Bub3 Bub3, isoform A in Drosophila melanogaster

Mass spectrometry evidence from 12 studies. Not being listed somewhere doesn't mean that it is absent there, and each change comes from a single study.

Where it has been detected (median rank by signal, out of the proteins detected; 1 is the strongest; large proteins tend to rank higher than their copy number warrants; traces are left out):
  S2 cells  no. 620 of 1400 (1 study)
  S2 cells (Drosophila melanogaster with Cricket paralysis virus)  no. 630 of 1400 (1 study)
  S2R+ cells  no. 1400 of 4200 (1 study)
  prepupa  no. 2800 of 6900 (1 study)
  head  no. 2700 of 5800 (2 studies, 2300 to 3100)
  whole body  no. 2500 of 4900 (2 studies, 1800 to 3200)
  larva  no. 2900 of 5100 (2 studies, 2700 to 3200)
  testis  no. 3400 of 5700 (1 study)

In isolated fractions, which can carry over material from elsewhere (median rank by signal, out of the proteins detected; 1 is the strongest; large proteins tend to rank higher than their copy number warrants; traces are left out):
  embryo, nucleus  no. 220 of 3600 (1 study)
  L2-4 cells, chromatin  no. 580 of 3400 (1 study)
  S2 cells, lipid droplets  no. 730 of 4100 (1 study)
  L2-4 cells, soluble nuclear extract  no. 770 of 3800 (1 study)
  L2-4 cells, final pellet  no. 740 of 3300 (1 study)
  L2-4 cells, membranes  no. 1100 of 3900 (1 study)

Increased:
  Fl(2)d knockdown vs lacZ control knockdown — Drosophila S2R+ cells — 1.7× (n=4)

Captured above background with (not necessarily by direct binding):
  H2A.Z-FlagHA pull-down vs control pull-down — anti-FLAG pull-downs from Drosophila melanogaster ovaries — quantified only in H2A.Z bait (n=3)